## Cupriavidus metallidurans ftsZ, Cell division protein FtsZ [Q1LIN1]

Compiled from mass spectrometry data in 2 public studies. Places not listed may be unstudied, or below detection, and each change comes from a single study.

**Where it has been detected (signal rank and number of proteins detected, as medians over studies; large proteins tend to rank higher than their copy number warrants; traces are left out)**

cultured cells: #420 of 1900 (2 studies, 150 to 700)

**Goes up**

copper (5 days) vs untreated [Cupriavidus metallidurans CH34 cells in mineral water]: 2.5× (n=3)
copper ions (3 days) vs untreated [Cupriavidus metallidurans CH34 cells in mineral water]: 13× (n=3)
copper ions (4 days) vs untreated [Cupriavidus metallidurans CH34 cells in mineral water]: 10× (n=3)